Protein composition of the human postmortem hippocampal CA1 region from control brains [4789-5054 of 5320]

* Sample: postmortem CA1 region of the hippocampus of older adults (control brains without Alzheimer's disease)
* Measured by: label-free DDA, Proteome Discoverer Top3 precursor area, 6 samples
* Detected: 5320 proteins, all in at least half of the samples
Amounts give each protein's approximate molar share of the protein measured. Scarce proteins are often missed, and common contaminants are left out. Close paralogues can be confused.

| Rank | Gene name | Protein id | Protein name | Share (ppm) | Seen in |
| --- | --- | --- | --- | --- | --- |
| 4789 | HGH1 | Q9BTY7 | Protein HGH1 homolog | 2.9 | 6/6 |
| 4790 | MTA1 | Q13330 | Metastasis-associated protein MTA1 | 2.9 | 5/6 |
| 4791 | NRSN1 | Q8IZ57 | Neurensin-1 | 2.9 | 5/6 |
| 4792 | EPHA5 | P54756 | Ephrin type-A receptor 5 | 2.9 | 5/6 |
| 4793 | RARRES2 | Q99969 | Retinoic acid receptor responder protein 2 | 2.9 | 6/6 |
| 4794 | ANO8 | Q9HCE9 | Anoctamin-8 | 2.9 | 6/6 |
| 4795 | GLS2 | Q9UI32 | Glutaminase liver isoform, mitochondrial | 2.9 | 6/6 |
| 4796 | SETSIP | P0DME0 | Protein SETSIP | 2.9 | 4/6 |
| 4797 | UBE2D3 | P61077 | Ubiquitin-conjugating enzyme E2 D3 | 2.9 | 5/6 |
| 4798 | PRTFDC1 | Q9NRG1 | Phosphoribosyltransferase domain-containing protein 1 | 2.9 | 6/6 |
| 4799 | MICAL1 | Q8TDZ2 | [F-actin]-monooxygenase MICAL1 | 2.9 | 6/6 |
| 4800 | PPIG | Q13427 | Peptidyl-prolyl cis-trans isomerase G | 2.9 | 6/6 |
| 4801 | TMEM41B | Q5BJD5 | Transmembrane protein 41B | 2.9 | 6/6 |
| 4802 | ENC1 | O14682 | Ectoderm-neural cortex protein 1 | 2.9 | 6/6 |
| 4803 | EPB41L2 | O43491 | Band 4.1-like protein 2 | 2.9 | 4/6 |
| 4804 | CLMP | Q9H6B4 | CXADR-like membrane protein | 2.9 | 5/6 |
| 4805 | ADARB1 | P78563 | Double-stranded RNA-specific editase 1 | 2.9 | 4/6 |
| 4806 | POGLUT1 | Q8NBL1 | Protein O-glucosyltransferase 1 | 2.9 | 6/6 |
| 4807 | GIGYF1 | O75420 | GRB10-interacting GYF protein 1 | 2.8 | 6/6 |
| 4808 | ASAP2 | O43150 | Arf-GAP with SH3 domain, ANK repeat and PH domain-containing protein 2 | 2.8 | 5/6 |
| 4809 | BOLA3 | Q53S33 | BolA-like protein 3 | 2.8 | 6/6 |
| 4810 | CPEB4 | Q17RY0 | Cytoplasmic polyadenylation element-binding protein 4 | 2.8 | 5/6 |
| 4811 | TBC1D22A | Q8WUA7 | TBC1 domain family member 22A | 2.8 | 6/6 |
| 4812 | PRTN3 | P24158 | Myeloblastin | 2.8 | 5/6 |
| 4813 | DECR2 | Q9NUI1 | Peroxisomal 2,4-dienoyl-CoA reductase [(3E)-enoyl-CoA-producing] | 2.8 | 6/6 |
| 4814 | FLCN | Q8NFG4 | Folliculin | 2.8 | 5/6 |
| 4815 | ZBTB20 | Q9HC78 | Zinc finger and BTB domain-containing protein 20 | 2.8 | 5/6 |
| 4816 | PLA2G4C | Q9UP65 | Cytosolic phospholipase A2 gamma | 2.8 | 6/6 |
| 4817 | GID8 | Q9NWU2 | Glucose-induced degradation protein 8 homolog | 2.8 | 5/6 |
| 4818 | PTPRK | Q15262 | Receptor-type tyrosine-protein phosphatase kappa | 2.8 | 5/6 |
| 4819 | UBAP2L | Q14157 | Ubiquitin-associated protein 2-like | 2.8 | 5/6 |
| 4820 | TAPBP | O15533 | Tapasin | 2.8 | 6/6 |
| 4821 | NECAP2 | Q9NVZ3 | Adaptin ear-binding coat-associated protein 2 | 2.8 | 6/6 |
| 4822 | LSG1 | Q9H089 | Large subunit GTPase 1 homolog | 2.7 | 6/6 |
| 4823 | SERP1 | Q9Y6X1 | Stress-associated endoplasmic reticulum protein 1 | 2.7 | 6/6 |
| 4824 | C2orf69 | Q8N8R5 | Mitochondrial protein C2orf69 | 2.7 | 6/6 |
| 4825 | ACSL6 | Q9UKU0 | Long-chain-fatty-acid--CoA ligase 6 | 2.7 | 5/6 |
| 4826 | RGMA | Q96B86 | Repulsive guidance molecule A | 2.7 | 6/6 |
| 4827 | CFHR5 | Q9BXR6 | Complement factor H-related protein 5 | 2.7 | 6/6 |
| 4828 | ELAVL4 | P26378 | ELAV-like protein 4 | 2.7 | 6/6 |
| 4829 | PRR7 | Q8TB68 | Proline-rich protein 7 | 2.7 | 5/6 |
| 4830 | WLS | Q5T9L3 | Protein wntless homolog | 2.7 | 6/6 |
| 4831 | TMEM74 | Q96NL1 | Transmembrane protein 74 | 2.7 | 5/6 |
| 4832 | PTCD3 | Q96EY7 | Small ribosomal subunit protein mS39 | 2.7 | 6/6 |
| 4833 | SNX13 | Q9Y5W8 | Sorting nexin-13 | 2.7 | 6/6 |
| 4834 | GPN1 | Q9HCN4 | GPN-loop GTPase 1 | 2.7 | 6/6 |
| 4835 | EPB41 | P11171 | Protein 4.1 | 2.7 | 5/6 |
| 4836 | KCNC1 | P48547 | Voltage-gated potassium channel KCNC1 | 2.7 | 6/6 |
| 4837 | RNF14 | Q9UBS8 | E3 ubiquitin-protein ligase RNF14 | 2.7 | 5/6 |
| 4838 | DAO | P14920 | D-amino-acid oxidase | 2.7 | 6/6 |
| 4839 | MFSD10 | Q14728 | Major facilitator superfamily domain-containing protein 10 | 2.7 | 6/6 |
| 4840 | EXD2 | Q9NVH0 | Exonuclease 3'-5' domain-containing protein 2 | 2.7 | 6/6 |
| 4841 | DNAJC16 | Q9Y2G8 | DnaJ homolog subfamily C member 16 | 2.7 | 6/6 |
| 4842 | ABCA3 | Q99758 | Phospholipid-transporting ATPase ABCA3 | 2.7 | 6/6 |
| 4843 | UBE2E3 | Q969T4 | Ubiquitin-conjugating enzyme E2 E3 | 2.6 | 6/6 |
| 4844 | URI1 | O94763 | Unconventional prefoldin RPB5 interactor 1 | 2.6 | 6/6 |
| 4845 | GOLGB1 | Q14789 | Golgin subfamily B member 1 | 2.6 | 6/6 |
| 4846 | SRGAP1 | Q7Z6B7 | SLIT-ROBO Rho GTPase-activating protein 1 | 2.6 | 5/6 |
| 4847 | ABCC4 | O15439 | ATP-binding cassette sub-family C member 4 | 2.6 | 6/6 |
| 4848 | NOCT | Q9UK39 | Nocturnin | 2.6 | 5/6 |
| 4849 | LBP | P18428 | Lipopolysaccharide-binding protein | 2.6 | 4/6 |
| 4850 | TARS2 | Q9BW92 | Threonine--tRNA ligase, mitochondrial | 2.6 | 6/6 |
| 4851 | PALM3 | A6NDB9 | Paralemmin-3 | 2.6 | 4/6 |
| 4852 | CPEB2 | Q7Z5Q1 | Cytoplasmic polyadenylation element-binding protein 2 | 2.6 | 5/6 |
| 4853 | WDFY2 | Q96P53 | WD repeat and FYVE domain-containing protein 2 | 2.6 | 6/6 |
| 4854 | SEPHS2 | Q99611 | Selenide, water dikinase 2 | 2.6 | 6/6 |
| 4855 | GRB10 | Q13322 | Growth factor receptor-bound protein 10 | 2.6 | 6/6 |
| 4856 | RRP9 | O43818 | U3 small nucleolar RNA-interacting protein 2 | 2.6 | 6/6 |
| 4857 | PLCB4 | Q15147 | 1-phosphatidylinositol 4,5-bisphosphate phosphodiesterase beta-4 | 2.6 | 6/6 |
| 4858 | NT5DC1 | Q5TFE4 | 5'-nucleotidase domain-containing protein 1 | 2.6 | 6/6 |
| 4859 | TRADD | Q15628 | Tumor necrosis factor receptor type 1-associated DEATH domain protein | 2.5 | 5/6 |
| 4860 | ZDHHC14 | Q8IZN3 | Palmitoyltransferase ZDHHC14 | 2.5 | 6/6 |
| 4861 | PHYKPL | Q8IUZ5 | 5-phosphohydroxy-L-lysine phospho-lyase | 2.5 | 5/6 |
| 4862 | CYP7B1 | O75881 | Cytochrome P450 7B1 | 2.5 | 6/6 |
| 4863 | C6orf47 | O95873 | Uncharacterized protein C6orf47 | 2.5 | 6/6 |
| 4864 | RNF141 | Q8WVD5 | RING finger protein 141 | 2.5 | 5/6 |
| 4865 | RNF146 | Q9NTX7 | E3 ubiquitin-protein ligase RNF146 | 2.5 | 6/6 |
| 4866 | RAF1 | P04049 | RAF proto-oncogene serine/threonine-protein kinase | 2.5 | 6/6 |
| 4867 | COPRS | Q9NQ92 | Coordinator of PRMT5 and differentiation stimulator | 2.5 | 6/6 |
| 4868 | PDGFRB | P09619 | Platelet-derived growth factor receptor beta | 2.5 | 6/6 |
| 4869 | KLHL11 | Q9NVR0 | Kelch-like protein 11 | 2.5 | 5/6 |
| 4870 | TGFB1I1 | O43294 | Transforming growth factor beta-1-induced transcript 1 protein | 2.5 | 4/6 |
| 4871 | KCTD2 | Q14681 | BTB/POZ domain-containing protein KCTD2 | 2.5 | 6/6 |
| 4872 | IL1RAPL1 | Q9NZN1 | Interleukin-1 receptor accessory protein-like 1 | 2.5 | 5/6 |
| 4873 | FUNDC2 | Q9BWH2 | FUN14 domain-containing protein 2 | 2.5 | 6/6 |
| 4874 | MYOF | Q9NZM1 | Myoferlin | 2.5 | 5/6 |
| 4875 | PGM5 | Q15124 | Phosphoglucomutase-like protein 5 | 2.5 | 6/6 |
| 4876 | PNMA8A | Q86V59 | Paraneoplastic antigen-like protein 8A | 2.5 | 6/6 |
| 4877 | TPH2 | Q8IWU9 | Tryptophan 5-hydroxylase 2 | 2.4 | 6/6 |
| 4878 | IRF9 | Q00978 | Interferon regulatory factor 9 | 2.4 | 6/6 |
| 4879 | ATG2A | Q2TAZ0 | Autophagy-related protein 2 homolog A | 2.4 | 6/6 |
| 4880 | ULK1 | O75385 | Serine/threonine-protein kinase ULK1 | 2.4 | 6/6 |
| 4881 | MAPKAPK2 | P49137 | MAP kinase-activated protein kinase 2 | 2.4 | 6/6 |
| 4882 | CCDC86 | Q9H6F5 | Coiled-coil domain-containing protein 86 | 2.4 | 6/6 |
| 4883 | ELAPOR1 | Q6UXG2 | Endosome/lysosome-associated apoptosis and autophagy regulator 1 | 2.4 | 5/6 |
| 4884 | SLC12A6 | Q9UHW9 | Solute carrier family 12 member 6 | 2.4 | 5/6 |
| 4885 | XPNPEP3 | Q9NQH7 | Xaa-Pro aminopeptidase 3 | 2.4 | 5/6 |
| 4886 | BBS9 | Q3SYG4 | Protein PTHB1 | 2.4 | 6/6 |
| 4887 | MAGOH | P61326 | Protein mago nashi homolog | 2.4 | 5/6 |
| 4888 | RAPGEF6 | Q8TEU7 | Rap guanine nucleotide exchange factor 6 | 2.4 | 5/6 |
| 4889 | COLEC12 | Q5KU26 | Collectin-12 | 2.4 | 6/6 |
| 4890 | USP30 | Q70CQ3 | Ubiquitin carboxyl-terminal hydrolase 30 | 2.4 | 6/6 |
| 4891 | RASSF2 | P50749 | Ras association domain-containing protein 2 | 2.4 | 6/6 |
| 4892 | ITM2A | O43736 | Integral membrane protein 2A | 2.4 | 6/6 |
| 4893 | TRAF6 | Q9Y4K3 | TNF receptor-associated factor 6 | 2.4 | 6/6 |
| 4894 | ITGAX | P20702 | Integrin alpha-X | 2.4 | 6/6 |
| 4895 | WBP4 | O75554 | WW domain-binding protein 4 | 2.4 | 6/6 |
| 4896 | SCN8A | Q9UQD0 | Sodium channel protein type 8 subunit alpha | 2.4 | 6/6 |
| 4897 | H6PD | O95479 | GDH/6PGL endoplasmic bifunctional protein | 2.4 | 6/6 |
| 4898 | NFIX | Q14938 | Nuclear factor 1 X-type | 2.4 | 5/6 |
| 4899 | ANKRD13A | Q8IZ07 | Ankyrin repeat domain-containing protein 13A | 2.4 | 6/6 |
| 4900 | GDPD2 | Q9HCC8 | Glycerophosphoinositol inositolphosphodiesterase GDPD2 | 2.3 | 4/6 |
| 4901 | LDAH | Q9H6V9 | Lipid droplet-associated hydrolase | 2.3 | 6/6 |
| 4902 | ARL10 | Q8N8L6 | ADP-ribosylation factor-like protein 10 | 2.3 | 5/6 |
| 4903 | SLC25A19 | Q9HC21 | Mitochondrial thiamine pyrophosphate carrier | 2.3 | 6/6 |
| 4904 | SLAIN2 | Q9P270 | SLAIN motif-containing protein 2 | 2.3 | 5/6 |
| 4905 | CYP4F11 | Q9HBI6 | Cytochrome P450 4F11 | 2.3 | 6/6 |
| 4906 | ANKLE2 | Q86XL3 | Ankyrin repeat and LEM domain-containing protein 2 | 2.3 | 6/6 |
| 4907 | DNAJC2 | Q99543 | DnaJ homolog subfamily C member 2 | 2.3 | 6/6 |
| 4908 | SNRPB2 | P08579 | U2 small nuclear ribonucleoprotein B'' | 2.3 | 6/6 |
| 4909 | PODXL2 | Q9NZ53 | Podocalyxin-like protein 2 | 2.3 | 6/6 |
| 4910 | TGFB1 | P01137 | Transforming growth factor beta-1 proprotein | 2.3 | 6/6 |
| 4911 | CDC37L1 | Q7L3B6 | Hsp90 co-chaperone Cdc37-like 1 | 2.3 | 6/6 |
| 4912 | MTR | Q99707 | Methionine synthase | 2.3 | 5/6 |
| 4913 | RAC2 | P15153 | Ras-related C3 botulinum toxin substrate 2 | 2.3 | 6/6 |
| 4914 | CARD19 | Q96LW7 | Caspase recruitment domain-containing protein 19 | 2.3 | 5/6 |
| 4915 | FHIP1B | Q8N612 | FHF complex subunit HOOK-interacting protein 1B | 2.3 | 5/6 |
| 4916 | HVCN1 | Q96D96 | Voltage-gated hydrogen channel 1 | 2.3 | 6/6 |
| 4917 | LUM | P51884 | Lumican | 2.3 | 5/6 |
| 4918 | UNK | Q9C0B0 | RING finger protein unkempt homolog | 2.3 | 6/6 |
| 4919 | B3GLCT | Q6Y288 | Beta-1,3-glucosyltransferase | 2.3 | 4/6 |
| 4920 | UBE2M | P61081 | NEDD8-conjugating enzyme Ubc12 | 2.3 | 5/6 |
| 4921 | XRN2 | Q9H0D6 | 5'-3' exoribonuclease 2 | 2.3 | 6/6 |
| 4922 | STAG2 | Q8N3U4 | Cohesin subunit SA-2 | 2.3 | 5/6 |
| 4923 | IRF2BPL | Q9H1B7 | Probable E3 ubiquitin-protein ligase IRF2BPL | 2.3 | 6/6 |
| 4924 | NOTCH2 | Q04721 | Neurogenic locus notch homolog protein 2 | 2.3 | 6/6 |
| 4925 | PNMA2 | Q9UL42 | Paraneoplastic antigen Ma2 | 2.3 | 6/6 |
| 4926 | GOLM2 | Q6P4E1 | Protein GOLM2 | 2.3 | 6/6 |
| 4927 | VWA1 | Q6PCB0 | von Willebrand factor A domain-containing protein 1 | 2.3 | 4/6 |
| 4928 | SEMA4B | Q9NPR2 | Semaphorin-4B | 2.3 | 5/6 |
| 4929 | BIN3 | Q9NQY0 | Bridging integrator 3 | 2.3 | 6/6 |
| 4930 | PLOD3 | O60568 | Multifunctional procollagen lysine hydroxylase and glycosyltransferase LH3 | 2.3 | 4/6 |
| 4931 | NFAT5 | O94916 | Nuclear factor of activated T-cells 5 | 2.3 | 5/6 |
| 4932 | SNUPN | O95149 | Snurportin-1 | 2.2 | 5/6 |
| 4933 | KCNA3 | P22001 | Potassium voltage-gated channel subfamily A member 3 | 2.2 | 5/6 |
| 4934 | MET | P08581 | Hepatocyte growth factor receptor | 2.2 | 6/6 |
| 4935 | GABRD | O14764 | Gamma-aminobutyric acid receptor subunit delta | 2.2 | 5/6 |
| 4936 | NPEPL1 | Q8NDH3 | Probable aminopeptidase NPEPL1 | 2.2 | 6/6 |
| 4937 | GOLIM4 | O00461 | Golgi integral membrane protein 4 | 2.2 | 6/6 |
| 4938 | MATK | P42679 | Megakaryocyte-associated tyrosine-protein kinase | 2.2 | 6/6 |
| 4939 | PRPF38B | Q5VTL8 | Pre-mRNA-splicing factor 38B | 2.2 | 6/6 |
| 4940 | FLRT3 | Q9NZU0 | Leucine-rich repeat transmembrane protein FLRT3 | 2.2 | 5/6 |
| 4941 | PEMT | Q9UBM1 | Phosphatidylethanolamine N-methyltransferase | 2.2 | 5/6 |
| 4942 | PJA1 | Q8NG27 | E3 ubiquitin-protein ligase Praja-1 | 2.2 | 5/6 |
| 4943 | SPATS2 | Q86XZ4 | Spermatogenesis-associated serine-rich protein 2 | 2.2 | 6/6 |
| 4944 | RNF31 | Q96EP0 | E3 ubiquitin-protein ligase RNF31 | 2.2 | 6/6 |
| 4945 | UGDH | O60701 | UDP-glucose 6-dehydrogenase | 2.2 | 5/6 |
| 4946 | CSTF2 | P33240 | Cleavage stimulation factor subunit 2 | 2.2 | 5/6 |
| 4947 | CSMD3 | Q7Z407 | CUB and sushi domain-containing protein 3 | 2.2 | 6/6 |
| 4948 | BIRC6 | Q9NR09 | Dual E2 ubiquitin-conjugating enzyme/E3 ubiquitin-protein ligase BIRC6 | 2.2 | 6/6 |
| 4949 | SLC25A40 | Q8TBP6 | Mitochondrial glutathione transporter SLC25A40 | 2.2 | 5/6 |
| 4950 | FKBP9 | O95302 | Peptidyl-prolyl cis-trans isomerase FKBP9 | 2.2 | 5/6 |
| 4951 | SLC12A7 | Q9Y666 | Solute carrier family 12 member 7 | 2.2 | 5/6 |
| 4952 | PELP1 | Q8IZL8 | Proline-, glutamic acid- and leucine-rich protein 1 | 2.2 | 5/6 |
| 4953 | AP4S1 | Q9Y587 | AP-4 complex subunit sigma-1 | 2.2 | 4/6 |
| 4954 | HS2ST1 | Q7LGA3 | Heparan sulfate 2-O-sulfotransferase 1 | 2.2 | 6/6 |
| 4955 | MYORG | Q6NSJ0 | Myogenesis-regulating glycosidase | 2.2 | 5/6 |
| 4956 | EML6 | Q6ZMW3 | Echinoderm microtubule-associated protein-like 6 | 2.2 | 6/6 |
| 4957 | RGS20 | O76081 | Regulator of G-protein signaling 20 | 2.1 | 6/6 |
| 4958 | SFN | P31947 | 14-3-3 protein sigma | 2.1 | 5/6 |
| 4959 | CCP110 | O43303 | Centriolar coiled-coil protein of 110 kDa | 2.1 | 5/6 |
| 4960 | AMT | P48728 | Aminomethyltransferase, mitochondrial | 2.1 | 5/6 |
| 4961 | FBLN5 | Q9UBX5 | Fibulin-5 | 2.1 | 6/6 |
| 4962 | EPHA7 | Q15375 | Ephrin type-A receptor 7 | 2.1 | 5/6 |
| 4963 | MIGA1 | Q8NAN2 | Mitoguardin 1 | 2.1 | 6/6 |
| 4964 | TUBG2 | Q9NRH3 | Tubulin gamma-2 chain | 2.1 | 6/6 |
| 4965 | LRRTM4 | Q86VH4 | Leucine-rich repeat transmembrane neuronal protein 4 | 2.1 | 5/6 |
| 4966 | EPHX4 | Q8IUS5 | Epoxide hydrolase 4 | 2.1 | 5/6 |
| 4967 | DAPK3 | O43293 | Death-associated protein kinase 3 | 2.1 | 6/6 |
| 4968 | SH2D3C | Q8N5H7 | SH2 domain-containing protein 3C | 2.1 | 5/6 |
| 4969 | GLDC | P23378 | Glycine dehydrogenase (decarboxylating), mitochondrial | 2.1 | 6/6 |
| 4970 | GTF2F1 | P35269 | General transcription factor IIF subunit 1 | 2 | 5/6 |
| 4971 | TMEM87A | Q8NBN3 | Transmembrane protein 87A | 2 | 6/6 |
| 4972 | SSU72 | Q9NP77 | RNA polymerase II subunit A C-terminal domain phosphatase SSU72 | 2 | 5/6 |
| 4973 | TPBG | Q13641 | Trophoblast glycoprotein | 2 | 5/6 |
| 4974 | NPRL3 | Q12980 | GATOR1 complex protein NPRL3 | 2 | 6/6 |
| 4975 | TRIM33 | Q9UPN9 | E3 ubiquitin-protein ligase TRIM33 | 2 | 6/6 |
| 4976 | GTPBP4 | Q9BZE4 | GTP-binding protein 4 | 2 | 5/6 |
| 4977 | OSBPL3 | Q9H4L5 | Oxysterol-binding protein-related protein 3 | 2 | 6/6 |
| 4978 | DCAF11 | Q8TEB1 | DDB1- and CUL4-associated factor 11 | 2 | 6/6 |
| 4979 | SEC24A | O95486 | Protein transport protein Sec24A | 2 | 5/6 |
| 4980 | XRCC1 | P18887 | DNA repair protein XRCC1 | 2 | 5/6 |
| 4981 | SMG9 | Q9H0W8 | Nonsense-mediated mRNA decay factor SMG9 | 2 | 6/6 |
| 4982 | MYO9A | B2RTY4 | Unconventional myosin-IXa | 2 | 5/6 |
| 4983 | PDE8B | O95263 | High affinity cAMP-specific and IBMX-insensitive 3',5'-cyclic phosphodiesterase 8B | 2 | 5/6 |
| 4984 | CARS1 | P49589 | Cysteine--tRNA ligase, cytoplasmic | 2 | 6/6 |
| 4985 | SUPT6H | Q7KZ85 | Transcription elongation factor SPT6 | 2 | 6/6 |
| 4986 | FYTTD1 | Q96QD9 | UAP56-interacting factor | 2 | 5/6 |
| 4987 | FGD4 | Q96M96 | FYVE, RhoGEF and PH domain-containing protein 4 | 2 | 5/6 |
| 4988 | TRAFD1 | O14545 | TRAF-type zinc finger domain-containing protein 1 | 2 | 4/6 |
| 4989 | BLOC1S1 | P78537 | Biogenesis of lysosome-related organelles complex 1 subunit 1 | 2 | 6/6 |
| 4990 | RPAP3 | Q9H6T3 | RNA polymerase II-associated protein 3 | 2 | 5/6 |
| 4991 | FRZB | Q92765 | Secreted frizzled-related protein 3 | 2 | 5/6 |
| 4992 | LAMA1 | P25391 | Laminin subunit alpha-1 | 2 | 5/6 |
| 4993 | EPHB6 | O15197 | Ephrin type-B receptor 6 | 2 | 5/6 |
| 4994 | VPS39 | Q96JC1 | Vam6/Vps39-like protein | 1.9 | 6/6 |
| 4995 | FEZ1 | Q99689 | Fasciculation and elongation protein zeta-1 | 1.9 | 6/6 |
| 4996 | PABPC1L2A | Q5JQF8 | Polyadenylate-binding protein 1-like 2 | 1.9 | 6/6 |
| 4997 | DPT | Q07507 | Dermatopontin | 1.9 | 5/6 |
| 4998 | PPP1R37 | O75864 | Protein phosphatase 1 regulatory subunit 37 | 1.9 | 6/6 |
| 4999 | CTNNBIP1 | Q9NSA3 | Beta-catenin-interacting protein 1 | 1.9 | 5/6 |
| 5000 | HDGFL2 | Q7Z4V5 | Hepatoma-derived growth factor-related protein 2 | 1.9 | 6/6 |
| 5001 | SYMPK | Q92797 | Symplekin | 1.9 | 6/6 |
| 5002 | KCTD17 | Q8N5Z5 | BTB/POZ domain-containing protein KCTD17 | 1.9 | 5/6 |
| 5003 | L3HYPDH | Q96EM0 | Trans-3-hydroxy-L-proline dehydratase | 1.9 | 6/6 |
| 5004 | AK6 | Q9Y3D8 | Adenylate kinase isoenzyme 6 | 1.9 | 4/6 |
| 5005 | DHRS1 | Q96LJ7 | Dehydrogenase/reductase SDR family member 1 | 1.9 | 6/6 |
| 5006 | SELENOO | Q9BVL4 | Protein adenylyltransferase SelO, mitochondrial | 1.9 | 5/6 |
| 5007 | RPRD1B | Q9NQG5 | Regulation of nuclear pre-mRNA domain-containing protein 1B | 1.9 | 6/6 |
| 5008 | ARHGAP17 | Q68EM7 | Rho GTPase-activating protein 17 | 1.8 | 6/6 |
| 5009 | PDLIM1 | O00151 | PDZ and LIM domain protein 1 | 1.8 | 4/6 |
| 5010 | BICD2 | Q8TD16 | Protein bicaudal D homolog 2 | 1.8 | 6/6 |
| 5011 | MAP4K2 | Q12851 | Mitogen-activated protein kinase kinase kinase kinase 2 | 1.8 | 5/6 |
| 5012 | USP39 | Q53GS9 | Ubiquitin carboxyl-terminal hydrolase 39 | 1.8 | 5/6 |
| 5013 | CDK17 | Q00537 | Cyclin-dependent kinase 17 | 1.8 | 6/6 |
| 5014 | QPCTL | Q9NXS2 | Glutaminyl-peptide cyclotransferase-like protein | 1.8 | 5/6 |
| 5015 | RASGRP1 | O95267 | RAS guanyl-releasing protein 1 | 1.8 | 5/6 |
| 5016 | ADH1B | P00325 | All-trans-retinol dehydrogenase [NAD(+)] ADH1B | 1.8 | 6/6 |
| 5017 | SMG6 | Q86US8 | Telomerase-binding protein EST1A | 1.8 | 6/6 |
| 5018 | VARS2 | Q5ST30 | Valine--tRNA ligase, mitochondrial | 1.8 | 6/6 |
| 5019 | MAP7D2 | Q96T17 | MAP7 domain-containing protein 2 | 1.8 | 6/6 |
| 5020 | BRAP | Q7Z569 | BRCA1-associated protein | 1.8 | 5/6 |
| 5021 | HSD17B7 | P56937 | 3-keto-steroid reductase/17-beta-hydroxysteroid dehydrogenase 7 | 1.8 | 5/6 |
| 5022 | KCNN2 | Q9H2S1 | Small conductance calcium-activated potassium channel protein 2 | 1.8 | 5/6 |
| 5023 | MEF2A | Q02078 | Myocyte-specific enhancer factor 2A | 1.8 | 4/6 |
| 5024 | SPAG7 | O75391 | Sperm-associated antigen 7 | 1.8 | 5/6 |
| 5025 | GPN2 | Q9H9Y4 | GPN-loop GTPase 2 | 1.8 | 6/6 |
| 5026 | FBXO27 | Q8NI29 | F-box only protein 27 | 1.8 | 5/6 |
| 5027 | KIF2A | O00139 | Kinesin-like protein KIF2A | 1.8 | 5/6 |
| 5028 | SDHAF2 | Q9NX18 | Succinate dehydrogenase assembly factor 2, mitochondrial | 1.7 | 5/6 |
| 5029 | THOC3 | Q96J01 | THO complex subunit 3 | 1.7 | 4/6 |
| 5030 | CASKIN2 | Q8WXE0 | Caskin-2 | 1.7 | 5/6 |
| 5031 | DNAJB5 | O75953 | DnaJ homolog subfamily B member 5 | 1.7 | 5/6 |
| 5032 | NDFIP2 | Q9NV92 | NEDD4 family-interacting protein 2 | 1.7 | 6/6 |
| 5033 | HERC2 | O95714 | E3 ubiquitin-protein ligase HERC2 | 1.7 | 6/6 |
| 5034 | CCDC85C | A6NKD9 | Coiled-coil domain-containing protein 85C | 1.7 | 4/6 |
| 5035 | PTPRJ | Q12913 | Receptor-type tyrosine-protein phosphatase eta | 1.7 | 5/6 |
| 5036 | WWP2 | O00308 | NEDD4-like E3 ubiquitin-protein ligase WWP2 | 1.7 | 5/6 |
| 5037 | SMG8 | Q8ND04 | Nonsense-mediated mRNA decay factor SMG8 | 1.7 | 6/6 |
| 5038 | NFKB1 | P19838 | Nuclear factor NF-kappa-B p105 subunit | 1.7 | 6/6 |
| 5039 | GOLGA8O | A6NCC3 | Golgin subfamily A member 8O | 1.7 | 4/6 |
| 5040 | RPIA | P49247 | Ribose-5-phosphate isomerase | 1.7 | 6/6 |
| 5041 | LRP4 | O75096 | Low-density lipoprotein receptor-related protein 4 | 1.7 | 5/6 |
| 5042 | LHFPL6 | Q9Y693 | LHFPL tetraspan subfamily member 6 protein | 1.7 | 6/6 |
| 5043 | CXorf38 | Q8TB03 | Uncharacterized protein CXorf38 | 1.7 | 5/6 |
| 5044 | OTUD4 | Q01804 | OTU domain-containing protein 4 | 1.7 | 6/6 |
| 5045 | IL6ST | P40189 | Interleukin-6 receptor subunit beta | 1.6 | 6/6 |
| 5046 | ELOVL1 | Q9BW60 | Very long chain fatty acid elongase 1 | 1.6 | 5/6 |
| 5047 | NPNT | Q6UXI9 | Nephronectin | 1.6 | 5/6 |
| 5048 | RIPOR2 | Q9Y4F9 | Rho family-interacting cell polarization regulator 2 | 1.6 | 6/6 |
| 5049 | PDE8A | O60658 | High affinity cAMP-specific and IBMX-insensitive 3',5'-cyclic phosphodiesterase 8A | 1.6 | 4/6 |
| 5050 | SLC1A6 | P48664 | Excitatory amino acid transporter 4 | 1.6 | 4/6 |
| 5051 | NEK1 | Q96PY6 | Serine/threonine-protein kinase Nek1 | 1.6 | 6/6 |
| 5052 | AEBP1 | Q8IUX7 | Adipocyte enhancer-binding protein 1 | 1.6 | 6/6 |
| 5053 | PLEK | P08567 | Pleckstrin | 1.6 | 6/6 |
| 5054 | TFB1M | Q8WVM0 | Dimethyladenosine transferase 1, mitochondrial | 1.6 | 6/6 |